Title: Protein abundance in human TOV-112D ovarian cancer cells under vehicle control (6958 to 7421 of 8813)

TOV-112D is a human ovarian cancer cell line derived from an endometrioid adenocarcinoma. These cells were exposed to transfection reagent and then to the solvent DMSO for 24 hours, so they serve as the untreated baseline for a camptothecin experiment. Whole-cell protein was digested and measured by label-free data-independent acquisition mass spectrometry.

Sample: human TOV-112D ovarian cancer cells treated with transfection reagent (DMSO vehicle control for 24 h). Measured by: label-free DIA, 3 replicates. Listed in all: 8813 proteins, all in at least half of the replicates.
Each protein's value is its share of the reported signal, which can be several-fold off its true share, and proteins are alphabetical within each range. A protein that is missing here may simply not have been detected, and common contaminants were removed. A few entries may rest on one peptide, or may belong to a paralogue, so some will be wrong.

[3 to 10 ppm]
ACTA2/ACTG2/ACTC1 (Actin, aortic smooth muscle); ADAM11 (Disintegrin and metalloproteinase domain-containing protein 11); ADAT2 (tRNA-specific adenosine deaminase 2); ADGRA3 (Adhesion G protein-coupled receptor A3); ADIPOR1 (Adiponectin receptor protein 1); AFF1 (AF4/FMR2 family member 1); AFTPH (Aftiphilin); AGGF1 (Angiogenic factor with G patch and FHA domains 1); AGPAT4 (1-acyl-sn-glycerol-3-phosphate acyltransferase delta); AMACR (Alpha-methylacyl-CoA racemase).
AMD1 (S-adenosylmethionine decarboxylase proenzyme); AMN1 (Protein AMN1 homolog); AMOT (Angiomotin); ANKFN1 (Ankyrin repeat and fibronectin type-III domain-containing protein 1); ANKIB1 (Ankyrin repeat and IBR domain-containing protein 1); ANKRD16 (Ankyrin repeat domain-containing protein 16); ANKRD27 (Ankyrin repeat domain-containing protein 27); ANO6 (Anoctamin-6); AOC1 (Diamine oxidase [copper-containing]); AP1S3 (AP-1 complex subunit sigma-3).
AP4B1 (AP-4 complex subunit beta-1); AP5M1 (AP-5 complex subunit mu-1); APBA3 (Amyloid-beta A4 precursor protein-binding family A member 3); APOBEC3F (DNA dC->dU-editing enzyme APOBEC-3F); APPBP2 (Amyloid protein-binding protein 2); AREL1 (Apoptosis-resistant E3 ubiquitin protein ligase 1); ARHGAP21 (Rho GTPase-activating protein 21); ARHGEF3 (Rho guanine nucleotide exchange factor 3); ARID3B (AT-rich interactive domain-containing protein 3B); ARMC7 (Armadillo repeat-containing protein 7).
ARRDC1 (Arrestin domain-containing protein 1); ARV1 (Protein ARV1); ASAP3 (Arf-GAP with SH3 domain, ANK repeat and PH domain-containing protein 3); ASPM (Abnormal spindle-like microcephaly-associated protein); ATF6 (Cyclic AMP-dependent transcription factor ATF-6 alpha); ATP11A (Phospholipid-transporting ATPase IH); ATP2A3 (Sarcoplasmic/endoplasmic reticulum calcium ATPase 3); ATP7B (Copper-transporting ATPase 2); ATP9B (Probable phospholipid-transporting ATPase IIB); AZI2 (5-azacytidine-induced protein 2).
B3GALNT2 (UDP-GalNAc:beta-1,3-N-acetylgalactosaminyltransferase 2); B3GNT2 (N-acetyllactosaminide beta-1,3-N-acetylglucosaminyltransferase 2); BBS4 (BBSome complex member BBS4); BCL7B (B-cell CLL/lymphoma 7 protein family member B); BCLAF3 (BCLAF1 and THRAP3 family member 3); BCOR (BCL-6 corepressor); BEND7 (BEN domain-containing protein 7); BET1 (BET1 homolog); BICRA (BRD4-interacting chromatin-remodeling complex-associated protein); BLZF1 (Golgin-45).
BMI1 (Polycomb complex protein BMI-1); BOK (Bcl-2-related ovarian killer protein); BRF2 (Transcription factor IIIB 50 kDa subunit); BTBD7 (BTB/POZ domain-containing protein 7); C15orf39 (Uncharacterized protein C15orf39); C19orf12 (Protein C19orf12); C3 (Complement C3); C4A (Complement C4-A); C6orf120 (UPF0669 protein C6orf120); C9orf72 (Guanine nucleotide exchange factor C9orf72).
CACNB3 (Voltage-dependent L-type calcium channel subunit beta-3); CAMKMT (Calmodulin-lysine N-methyltransferase); CBARP (Voltage-dependent calcium channel beta subunit-associated regulatory protein); CBFA2T2 (Protein CBFA2T2); CBX6 (Chromobox protein homolog 6); CCDC120 (Coiled-coil domain-containing protein 120); CCDC85B (Coiled-coil domain-containing protein 85B); CCM2 (Cerebral cavernous malformations 2 protein); CCNE1 (G1/S-specific cyclin-E1); CDH1 (Cadherin-1).
CDK11A (Cyclin-dependent kinase 11A); CDPF1 (Cysteine-rich DPF motif domain-containing protein 1); CENPL (Centromere protein L); CENPP (Centromere protein P); CENPX (Centromere protein X); CEP41 (Centrosomal protein of 41 kDa); CEP83 (Centrosomal protein of 83 kDa); CHFR (E3 ubiquitin-protein ligase CHFR); CHMP2A (Charged multivesicular body protein 2a); CHRAC1 (Chromatin accessibility complex protein 1).
CHSY1 (Chondroitin sulfate synthase 1); CIBAR1 (CBY1-interacting BAR domain-containing protein 1); CLTCL1 (Clathrin heavy chain 2); CLYBL (Citramalyl-CoA lyase, mitochondrial); CMC1 (COX assembly mitochondrial protein homolog); CNNM2 (Metal transporter CNNM2); CNOT6 (CCR4-NOT transcription complex subunit 6); CNST (Consortin); CNTROB (Centrobin); COL6A2 (Collagen alpha-2(VI) chain).
COQ4 (Ubiquinone biosynthesis protein COQ4 homolog, mitochondrial); COX6C (Cytochrome c oxidase subunit 6C); CRBN (Protein cereblon); CRCP (DNA-directed RNA polymerase III subunit RPC9); CRY1 (Cryptochrome-1); CSPP1 (Centrosome and spindle pole-associated protein 1); CSTPP1 (Centriolar satellite-associated tubulin polyglutamylase complex regulator 1); CTSF (Cathepsin F); CTSH (Pro-cathepsin H); DCAF5 (DDB1- and CUL4-associated factor 5).
DCBLD1 (Discoidin, CUB and LCCL domain-containing protein 1); DCUN1D3 (DCN1-like protein 3); DDX11 (ATP-dependent DNA helicase DDX11); DENND4B (DENN domain-containing protein 4B); DGKE (Diacylglycerol kinase epsilon); DGKZ (Diacylglycerol kinase zeta); DIRAS1 (GTP-binding protein Di-Ras1); DLX1 (Homeobox protein DLX-1); DNAJC6 (Auxilin); DOCK9 (Dedicator of cytokinesis protein 9).
DPP8 (Dipeptidyl peptidase 8); DPYSL4 (Dihydropyrimidinase-related protein 4); DTNB (Dystrobrevin beta); DTWD1 (tRNA-uridine aminocarboxypropyltransferase 1); EEF1AKMT4/EEF1AKMT4-ECE2 (EEF1A lysine methyltransferase 4); EFR3B (Protein EFR3 homolog B); EGFR (Epidermal growth factor receptor); ELAVL3 (ELAV-like protein 3); ELF2 (ETS-related transcription factor Elf-2); EMB (Embigin).
ENTPD6 (Ectonucleoside triphosphate diphosphohydrolase 6); EOLA1/EOLA2 (Protein EOLA1); EPHX4 (Epoxide hydrolase 4); ERCC5 (DNA excision repair protein ERCC-5); ERN1 (Serine/threonine-protein kinase/endoribonuclease IRE1); ETFRF1 (Electron transfer flavoprotein regulatory factor 1); ETV3 (ETS translocation variant 3); ETV6 (Transcription factor ETV6); EXTL3 (Exostosin-like 3); FAAP100 (Fanconi anemia core complex-associated protein 100).
FAM161A (Protein FAM161A); FAM199X (Protein FAM199X); FAM222B (Protein FAM222B); FAM53C (Protein FAM53C); FANCB (Fanconi anemia group B protein); FANCG (Fanconi anemia group G protein); FARS2 (Phenylalanine--tRNA ligase, mitochondrial); FBRS (Probable fibrosin-1); FBXL6 (F-box/LRR-repeat protein 6); FBXO28 (F-box only protein 28).
FBXO3 (F-box only protein 3); FBXO5 (F-box only protein 5); FDX2 (Ferredoxin-2, mitochondrial); FEM1B (Protein fem-1 homolog B); FGFR4 (Fibroblast growth factor receptor 4); FKTN (Ribitol-5-phosphate transferase FKTN); FNIP1 (Folliculin-interacting protein 1); FOSB (Protein FosB); FOSL2 (Fos-related antigen 2); FOXM1 (Forkhead box protein M1).
FRMD6 (FERM domain-containing protein 6); GAB1 (GRB2-associated-binding protein 1); GABPB2 (GA-binding protein subunit beta-2); GDPGP1 (GDP-D-glucose phosphorylase 1); GGT1 (Glutathione hydrolase 1 proenzyme); GID4 (Glucose-induced degradation protein 4 homolog); GNA12 (Guanine nucleotide-binding protein subunit alpha-12); GNAZ (Guanine nucleotide-binding protein G(z) subunit alpha); GPAT2 (Glycerol-3-phosphate acyltransferase 2, mitochondrial); GPATCH2L (G patch domain-containing protein 2-like).
GPBP1 (Vasculin); GPBP1L1 (Vasculin-like protein 1); GPCPD1 (Glycerophosphocholine phosphodiesterase GPCPD1); GPS2 (G protein pathway suppressor 2); GTF2IRD1 (General transcription factor II-I repeat domain-containing protein 1); GUCY1B1 (Guanylate cyclase soluble subunit beta-1); HASPIN (Serine/threonine-protein kinase haspin); HOXB3 (Homeobox protein Hox-B3); HOXB6 (Homeobox protein Hox-B6); HOXB7 (Homeobox protein Hox-B7).
HOXD3 (Homeobox protein Hox-D3); HSPBAP1 (HSPB1-associated protein 1); HYAL2 (Hyaluronidase-2); ICE2 (Little elongation complex subunit 2); ID2 (DNA-binding protein inhibitor ID-2); IFNGR2 (Interferon gamma receptor 2); IFT43 (Intraflagellar transport protein 43 homolog); IGFBP4 (Insulin-like growth factor-binding protein 4); IL27RA (Interleukin-27 receptor subunit alpha); INPP5B (Type II inositol 1,4,5-trisphosphate 5-phosphatase).
INSR (Insulin receptor); IPMK (Inositol polyphosphate multikinase); IRF9 (Interferon regulatory factor 9); ITGB3BP (Centromere protein R); ITPRIPL1 (Inositol 1,4,5-trisphosphate receptor-interacting protein-like 1); JADE1 (Protein Jade-1); JAG2 (Protein jagged-2); JMY (Junction-mediating and -regulatory protein); KAT14 (Cysteine-rich protein 2-binding protein); KCNAB2 (Voltage-gated potassium channel subunit beta-2).
KCNK13 (Potassium channel subfamily K member 13); KCTD14 (BTB/POZ domain-containing protein KCTD14); KDM4B (Lysine-specific demethylase 4B); KDM8 (Bifunctional peptidase and arginyl-hydroxylase JMJD5); KERA (Keratocan); KIF7 (Kinesin-like protein KIF7); KLF3 (Krueppel-like factor 3); KLHL26 (Kelch-like protein 26); KSR1 (Kinase suppressor of Ras 1); LAMTOR4 (Ragulator complex protein LAMTOR4).
LIMD2 (LIM domain-containing protein 2); LIN37 (Protein lin-37 homolog); LMTK2 (Serine/threonine-protein kinase LMTK2); LPAR1 (Lysophosphatidic acid receptor 1); LRP11 (Low-density lipoprotein receptor-related protein 11); LRP6 (Low-density lipoprotein receptor-related protein 6); LRRC49 (Leucine-rich repeat-containing protein 49); LRRC8B (Volume-regulated anion channel subunit LRRC8B); LSR (Lipolysis-stimulated lipoprotein receptor); LTBP1 (Latent-transforming growth factor beta-binding protein 1).
LTBP4 (Latent-transforming growth factor beta-binding protein 4); M1AP (Meiosis 1 arrest protein); MAGED4 (Melanoma-associated antigen D4); MAGI1 (Membrane-associated guanylate kinase, WW and PDZ domain-containing protein 1); MAML1 (Mastermind-like protein 1); MAML2 (Mastermind-like protein 2); MAP4K2 (Mitogen-activated protein kinase kinase kinase kinase 2); MAPKAP1 (Target of rapamycin complex 2 subunit MAPKAP1); MAPKAPK5 (MAP kinase-activated protein kinase 5); MARF1 (Meiosis regulator and mRNA stability factor 1).
MARK4 (MAP/microtubule affinity-regulating kinase 4); MBTPS1 (Membrane-bound transcription factor site-1 protease); MCEE (Methylmalonyl-CoA epimerase, mitochondrial); MCRIP2 (MAPK regulated corepressor interacting protein 2); MED26 (Mediator of RNA polymerase II transcription subunit 26); MED7 (Mediator of RNA polymerase II transcription subunit 7); MERTK (Tyrosine-protein kinase Mer); METAP1D (Methionine aminopeptidase 1D, mitochondrial); METTL18 (Histidine protein methyltransferase 1 homolog); MFSD6 (Major facilitator superfamily domain-containing protein 6).
MFSD9 (Major facilitator superfamily domain-containing protein 9); MIER2 (Mesoderm induction early response protein 2); MINDY1 (Ubiquitin carboxyl-terminal hydrolase MINDY-1); MMP2 (72 kDa type IV collagenase); MOSPD1 (Motile sperm domain-containing protein 1); MPHOSPH9 (M-phase phosphoprotein 9); MRFAP1L2 (MORF4 family associated protein 1 like 2); MRPL33 (Large ribosomal subunit protein bL33m); MRPS18A (Large ribosomal subunit protein mL66); MTCL1 (Microtubule cross-linking factor 1).
MTHFSD (Methenyltetrahydrofolate synthase domain-containing protein); MUS81 (Structure-specific endonuclease subunit MUS81); MYO1E (Unconventional myosin-Ie); MZT1 (Mitotic-spindle organizing protein 1); NADSYN1 (Glutamine-dependent NAD(+) synthetase); NAXD (ATP-dependent (S)-NAD(P)H-hydrate dehydratase); NDEL1 (Nuclear distribution protein nudE-like 1); NDUFAF6 (NADH dehydrogenase (ubiquinone) complex I, assembly factor 6); NEIL3 (Endonuclease 8-like 3); NFIX (Nuclear factor 1 X-type).
NLRX1 (NLR family member X1); NMRK1 (Nicotinamide riboside kinase 1); NOVA1 (RNA-binding protein Nova-1); NPHP3 (Nephrocystin-3); NRSN2 (Neurensin-2); NSD1 (Histone-lysine N-methyltransferase, H3 lysine-36 specific); NSUN3 (tRNA (cytosine(34)-C(5))-methyltransferase, mitochondrial); ODC1 (Ornithine decarboxylase); OGFOD2 (2-oxoglutarate and iron-dependent oxygenase domain-containing protein 2); OTUB2 (Ubiquitin thioesterase OTUB2).
PACS2 (Phosphofurin acidic cluster sorting protein 2); PAQR4 (Progestin and adipoQ receptor family member 4); PAQR7 (Membrane progestin receptor alpha); PARD6B (Partitioning defective 6 homolog beta); PARP14 (Protein mono-ADP-ribosyltransferase PARP14); PARP9 (Protein mono-ADP-ribosyltransferase PARP9); PARS2 (Probable proline--tRNA ligase, mitochondrial); PAXX (Protein PAXX); PBX1 (Pre-B-cell leukemia transcription factor 1); PCDHA10 (Protocadherin alpha-10).
PCGF1 (Polycomb group RING finger protein 1); PCGF3 (Polycomb group RING finger protein 3); PCMTD1 (Protein-L-isoaspartate O-methyltransferase domain-containing protein 1); PDCD7 (Programmed cell death protein 7); PDE3B (cGMP-inhibited 3',5'-cyclic phosphodiesterase 3B); PEX26 (Peroxisome assembly protein 26); PGAP1 (GPI inositol-deacylase); PGAP2 (Acyltransferase PGAP2); PGAP6 (Post-GPI attachment to proteins factor 6); PHYHD1 (Phytanoyl-CoA dioxygenase domain-containing protein 1).
PIEZO2 (Piezo-type mechanosensitive ion channel component 2); PKIG (cAMP-dependent protein kinase inhibitor gamma); PLA2G6 (85/88 kDa calcium-independent phospholipase A2); PLEKHA3 (Pleckstrin homology domain-containing family A member 3); PLEKHB2 (Pleckstrin homology domain-containing family B member 2); PLSCR3 (Phospholipid scramblase 3); PNKD (Probable thioesterase PNKD); PNMA2 (Paraneoplastic antigen Ma2); POC5 (Centrosomal protein POC5); POLL (DNA polymerase lambda).
POLR1H (DNA-directed RNA polymerase I subunit RPA12); POLR3G (DNA-directed RNA polymerase III subunit RPC7); POM121 (Nuclear envelope pore membrane protein POM 121); POSTN (Periostin); PPP1R11 (E3 ubiquitin-protein ligase PPP1R11); PPP1R15B (Protein phosphatase 1 regulatory subunit 15B); PPP1R9A (Neurabin-1); PPP4R4 (Serine/threonine-protein phosphatase 4 regulatory subunit 4); PRELID3B (PRELI domain containing protein 3B); PRMT6 (Protein arginine N-methyltransferase 6).
PRPF40B (Pre-mRNA-processing factor 40 homolog B); PTGER4 (Prostaglandin E2 receptor EP4 subtype); PTGR1 (Prostaglandin reductase 1); PUS10 (tRNA pseudouridine synthase Pus10); PWWP2A (PWWP domain-containing protein 2A); R3HCC1L (Coiled-coil domain-containing protein R3HCC1L); RAB11FIP2 (Rab11 family-interacting protein 2); RAB3A (Ras-related protein Rab-3A); RAB40C (Ras-related protein Rab-40C); RAB43 (Ras-related protein Rab-43).
RALGAPA2 (Ral GTPase-activating protein subunit alpha-2); RAPGEF1 (Rap guanine nucleotide exchange factor 1); RBM18 (Probable RNA-binding protein 18); RBM20 (RNA-binding protein 20); RBM41 (RNA-binding protein 41); RCBTB1 (RCC1 and BTB domain-containing protein 1); RCCD1 (RCC1 domain-containing protein 1); RCHY1 (RING finger and CHY zinc finger domain-containing protein 1); RDH10 (Retinol dehydrogenase 10); RECK (Reversion-inducing cysteine-rich protein with Kazal motifs).
REST (RE1-silencing transcription factor); RIGI (Antiviral innate immune response receptor RIG-I); RMI2 (RecQ-mediated genome instability protein 2); RNF115 (E3 ubiquitin-protein ligase RNF115); RNF135 (E3 ubiquitin-protein ligase RNF135); RNFT1 (E3 ubiquitin-protein ligase RNFT1); RPL39/RPL39P5 (Large ribosomal subunit protein eL39); RTEL1 (Regulator of telomere elongation helicase 1); RTKN (Rhotekin); RTN4RL2 (Reticulon-4 receptor-like 2).
RUNX1T1 (Protein CBFA2T1); RXYLT1 (Ribitol-5-phosphate xylosyltransferase 1); S100PBP (S100P-binding protein); SAPCD2 (Suppressor APC domain-containing protein 2); SARAF (Store-operated calcium entry-associated regulatory factor); SCAI (Protein SCAI); SCAPER (S phase cyclin A-associated protein in the endoplasmic reticulum); SCLT1 (Sodium channel and clathrin linker 1); SCNM1 (Sodium channel modifier 1); SECISBP2L (Selenocysteine insertion sequence-binding protein 2-like).
SEMA3A (Semaphorin-3A); SEMA3C (Semaphorin-3C); SEMA4B (Semaphorin-4B); SENP5 (Sentrin-specific protease 5); SEPHS2 (Selenide, water dikinase 2); SERPINB8 (Serpin B8); SESN1 (Sestrin-1); SFXN2 (Sideroflexin-2); SGCE (Epsilon-sarcoglycan); SGK3 (Serine/threonine-protein kinase Sgk3).
SH2B1 (SH2B adapter protein 1); SH2D3C (SH2 domain-containing protein 3C); SIAH1 (E3 ubiquitin-protein ligase SIAH1); SIDT2 (SID1 transmembrane family member 2); SIPA1L1 (Signal-induced proliferation-associated 1-like protein 1); SIX4 (Homeobox protein SIX4); SLBP (Histone RNA hairpin-binding protein); SLC18B1 (MFS-type transporter SLC18B1); SLC25A25 (Mitochondrial adenyl nucleotide antiporter SLC25A25); SLC25A33 (Solute carrier family 25 member 33).
SLC26A6 (Solute carrier family 26 member 6); SLC35E4 (Solute carrier family 35 member E4); SLC37A1 (Glucose-6-phosphate exchanger SLC37A1); SLC49A4 (Solute carrier family 49 member 4); SLC4A8 (Electroneutral sodium bicarbonate exchanger 1); SLC6A17 (Sodium-dependent neutral amino acid transporter SLC6A17); SLCO4A1 (Solute carrier organic anion transporter family member 4A1); SLITRK5 (SLIT and NTRK-like protein 5); SLX4 (Structure-specific endonuclease subunit SLX4); SLX4IP (Protein SLX4IP).
SMAD1 (Mothers against decapentaplegic homolog 1); SMPD2 (Sphingomyelin phosphodiesterase 2); SNRNP35 (U11/U12 small nuclear ribonucleoprotein 35 kDa protein); SNX21 (Sorting nexin-21); SNX24 (Sorting nexin-24); SNX29 (Sorting nexin-29); SP110 (Sp110 nuclear body protein); SPECC1 (Cytospin-B); SPPL3 (Signal peptide peptidase-like 3); SPRED2 (Sprouty-related, EVH1 domain-containing protein 2).
SPRING1 (SREBP regulating gene protein); SRCIN1 (SRC kinase signaling inhibitor 1); SREBF2 (Sterol regulatory element-binding protein 2); SREK1IP1 (Protein SREK1IP1); SRGAP1 (SLIT-ROBO Rho GTPase-activating protein 1); SRSF8 (Serine/arginine-rich splicing factor 8); STARD10 (START domain-containing protein 10); STK17B (Serine/threonine-protein kinase 17B); SUPT20H (Transcription factor SPT20 homolog); SUV39H2 (Histone-lysine N-methyltransferase SUV39H2).
SYNJ2 (Synaptojanin-2); SYVN1 (E3 ubiquitin-protein ligase synoviolin); TADA1 (Transcriptional adapter 1); TAF13 (Transcription initiation factor TFIID subunit 13); TBC1D1 (TBC1 domain family member 1); TBC1D14 (TBC1 domain family member 14); TBL1X (F-box-like/WD repeat-containing protein TBL1X); TEAD1 (Transcriptional enhancer factor TEF-1); TEC (Tyrosine-protein kinase Tec); TEDC2 (Tubulin epsilon and delta complex protein 2).
TFDP2 (Transcription factor Dp-2); TINF2 (TERF1-interacting nuclear factor 2); TK2 (Thymidine kinase 2, mitochondrial); TLCD3A (TLC domain-containing protein 3A); TM2D1 (TM2 domain-containing protein 1); TMEM120A (Transmembrane protein 120A); TMEM14C (Transmembrane protein 14C); TMEM168 (Transmembrane protein 168); TMEM219 (Insulin-like growth factor-binding protein 3 receptor); TMEM268 (Transmembrane protein 268).
TMEM39A (Transmembrane protein 39A); TMEM50A (Transmembrane protein 50A); TMEM63A (Mechanosensitive cation channel TMEM63A); TMEM63C (Osmosensitive cation channel TMEM63C); TNFAIP8 (Tumor necrosis factor alpha-induced protein 8); TNFAIP8L1 (Tumor necrosis factor alpha-induced protein 8-like protein 1); TOB2 (Protein Tob2); TPRN (Taperin); TRAF5 (TNF receptor-associated factor 5); TRAPPC6A (Trafficking protein particle complex subunit 6A).
TRIM62 (E3 ubiquitin-protein ligase TRIM62); TRO (Trophinin); TRPM7 (Transient receptor potential cation channel subfamily M member 7); TSPAN9 (Tetraspanin-9); TUB (Tubby protein homolog); TUBD1 (Tubulin delta chain); TYW3 (tRNA wybutosine-synthesizing protein 3 homolog); UBASH3A (Ubiquitin-associated and SH3 domain-containing protein A); UBE3B (Ubiquitin-protein ligase E3B); UBXN8 (UBX domain-containing protein 8).
UIMC1 (BRCA1-A complex subunit RAP80); UPF3A (Regulator of nonsense transcripts 3A); VCPKMT (Protein N-lysine methyltransferase METTL21D); VSIG10 (V-set and immunoglobulin domain-containing protein 10); WDFY3 (WD repeat and FYVE domain-containing protein 3); WDR17 (WD repeat-containing protein 17); WDTC1 (WD and tetratricopeptide repeats protein 1); WWP2 (NEDD4-like E3 ubiquitin-protein ligase WWP2); XPA (DNA repair protein complementing XP-A cells); YAE1 (Protein YAE1 homolog).
YIPF1 (Protein YIPF1); ZBED5 (Zinc finger BED domain-containing protein 5); ZBTB24 (Zinc finger and BTB domain-containing protein 24); ZBTB40 (Zinc finger and BTB domain-containing protein 40); ZBTB7B (Zinc finger and BTB domain-containing protein 7B); ZCCHC2 (Zinc finger CCHC domain-containing protein 2); ZDHHC12 (Palmitoyltransferase ZDHHC12); ZDHHC14 (Palmitoyltransferase ZDHHC14); ZDHHC18 (Palmitoyltransferase ZDHHC18); ZDHHC6 (Palmitoyltransferase ZDHHC6).
ZFAND2B (AN1-type zinc finger protein 2B); ZFYVE9 (Zinc finger FYVE domain-containing protein 9); ZHX3 (Zinc fingers and homeoboxes protein 3); ZKSCAN8 (Zinc finger protein with KRAB and SCAN domains 8); ZNF235 (Zinc finger protein 235); ZNF276 (Zinc finger protein 276); ZNF277 (Zinc finger protein 277); ZNF280D (Zinc finger protein 280D); ZNF286A (Zinc finger protein 286A); ZNF324 (Zinc finger protein 324A).
ZNF574 (Zinc finger protein 574); ZNF768 (Zinc finger protein 768); ZXDC (Zinc finger protein ZXDC); ZZZ3 (ZZ-type zinc finger-containing protein 3).